Glycine max GLYMA_17G046500, Thioredoxin-dependent peroxiredoxin

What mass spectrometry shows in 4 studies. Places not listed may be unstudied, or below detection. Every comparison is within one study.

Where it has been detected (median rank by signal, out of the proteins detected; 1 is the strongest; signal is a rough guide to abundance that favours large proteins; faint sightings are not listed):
leaf; #180 of 1800 (3 studies, 35 to 990)
leaf (Glycine max with Tetranychus urticae); #170 of 840 (1 study)
root; #3200 of 5500 (1 study)

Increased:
leaves of soybean plants (Glycine max) | Tetranychus urticae infestation (21 days) vs not infested | quantified only in infested 21 days (n=3)